== FLAG-AGB1 co-immunoprecipitation from Arabidopsis thaliana leaf plasma membranes, untreated ==

AGB1 is the only heterotrimeric G protein β subunit in Arabidopsis thaliana. It pairs with one of three Gγ subunits and associates with the canonical Gα GPA1 or the extra-large Gα proteins. Plants of the agb1-2 null mutant carrying a 35S-driven FLAG-tagged AGB1 were grown hydroponically. Plasma membranes from their rosette leaves were enriched by two-phase partitioning, solubilised in mild detergent and immunoprecipitated with anti-FLAG beads, and untagged wild-type Col-0 leaves processed the same way served as the background control.

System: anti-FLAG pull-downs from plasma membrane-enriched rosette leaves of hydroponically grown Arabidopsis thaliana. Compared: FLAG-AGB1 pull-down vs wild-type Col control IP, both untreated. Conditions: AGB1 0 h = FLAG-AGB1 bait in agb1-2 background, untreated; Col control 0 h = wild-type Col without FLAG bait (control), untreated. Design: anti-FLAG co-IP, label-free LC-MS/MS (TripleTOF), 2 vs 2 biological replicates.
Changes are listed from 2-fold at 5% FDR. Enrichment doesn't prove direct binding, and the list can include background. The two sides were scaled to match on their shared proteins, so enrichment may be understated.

Of 159 proteins tested, 2 were enriched.

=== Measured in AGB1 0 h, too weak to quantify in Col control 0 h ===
{"id": "gi|15236122", "protein name": "guanine nucleotide-binding protein subunit beta", "replicates detected": "2/2"}
{"id": "gi|18412777", "protein name": "guanine nucleotide-binding protein subunit gamma 1", "replicates detected": "2/2"}

Besides the bait itself, the Gγ subunit AGG1 is specific to the tagged line. This fits the tight Gβγ dimer that Gβ forms with Gγ. Because AGB1 is expressed from a strong constitutive promoter, its own signal reflects the transgene and not native levels.